# murG UDP-N-acetylglucosamine--N-acetylmuramyl-(pentapeptide) pyrophosphoryl-undecaprenol N-acetylglucosamine transferase in Staphylococcus aureus

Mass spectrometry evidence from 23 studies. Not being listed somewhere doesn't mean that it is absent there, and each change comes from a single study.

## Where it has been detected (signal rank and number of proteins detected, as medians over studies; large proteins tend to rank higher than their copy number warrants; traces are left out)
cultured cells — no. 340 of 1300 (21 studies, middle half 320 to 450)

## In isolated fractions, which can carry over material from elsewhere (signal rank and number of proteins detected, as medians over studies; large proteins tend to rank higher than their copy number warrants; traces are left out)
cultured cells, insoluble fraction — no. 81 of 600 (1 study)
cultured cells, cell surface — no. 210 of 750 (1 study)

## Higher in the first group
growth on bovine serum vs growth on BHI, in Staphylococcus aureus JE2 (MRSA) cultures grown on agar: 2.3x (n=5)
growth in milk vs growth on BHI, in Staphylococcus aureus JE2 (MRSA) cultures grown on agar: 2.1x (n=5)

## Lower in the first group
nanopillar surface NW-850-5 vs smooth titanium control surface, in Staphylococcus aureus Newman cells recovered from titanium discs after 24 h: 2x (n=3)
monensin-resistant mutant 2 vs susceptible parent strain, in Staphylococcus aureus USA300 JE2 strains grown in Mueller-Hinton broth: 1.3x (n=2)
monensin-resistant mutant 4 vs susceptible parent strain, in Staphylococcus aureus USA300 JE2 strains grown in Mueller-Hinton broth: 1.4x (n=2)
6 µM L15 (5 h) vs DMSO, in Staphylococcus aureus USA300 Lac (JE2) cells: 1.6x (n=4)
6 h vs 3 h of growth, in secreted proteins from Staphylococcus aureus USA300 LAC cultures grown in TSB: 3.1x (n=4)
16 h vs 3 h of growth, in secreted proteins from Staphylococcus aureus USA300 LAC cultures grown in TSB: 2.5x (n=4)